Keratin, type II cytoskeletal 8-like (LOC106566973) in Salmo salar

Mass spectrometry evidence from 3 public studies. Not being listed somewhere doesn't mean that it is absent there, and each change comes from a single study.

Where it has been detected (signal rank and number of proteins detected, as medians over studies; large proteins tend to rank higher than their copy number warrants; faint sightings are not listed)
telencephalon — no. 58 of 9700 (1 study)
pituitary gland — no. 160 of 9400 (1 study)
optic tectum — no. 260 of 9400 (1 study)
cerebellum — no. 260 of 9300 (1 study)
medulla oblongata — no. 270 of 9100 (1 study)
skin mucus — no. 220 of 860 (1 study)
foodcrust — no. 120 of 190 (1 study)